**Glucocorticoid receptor (nr3c1) in Danio rerio [Q1XHK0]**

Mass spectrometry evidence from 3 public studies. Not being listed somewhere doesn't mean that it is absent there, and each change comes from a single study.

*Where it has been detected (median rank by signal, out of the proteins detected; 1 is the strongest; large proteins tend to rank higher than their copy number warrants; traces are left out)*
  larval trunk  rank 900 of 6800 (1 study)
  PAC2 cells  rank 3300 of 6400 (1 study)
  atrium  rank 3200 of 5300 (1 study)